== Sus scrofa CLCA4, Chloride channel accessory 4 [F1S4D0] ==

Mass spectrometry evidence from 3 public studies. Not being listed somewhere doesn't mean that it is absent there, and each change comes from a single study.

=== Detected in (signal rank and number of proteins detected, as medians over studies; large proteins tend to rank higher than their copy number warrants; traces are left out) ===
- ileal contents: #95 of 270 (1 study)
- jejunum: #360 of 3500 (1 study)
- ileum: #600 of 3300 (1 study)
- jejunum: #410 of 1300 (1 study)
- proximal colon: #1200 of 3500 (1 study)
- stomach pylorus: #1600 of 3000 (1 study)
- distal colon: #1900 of 3200 (1 study)
- duodenum: #2100 of 3500 (1 study)

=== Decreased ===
- PEDV infection vs uninfected control — jejunum of 7-day-old piglets — 4.7-fold (n=7)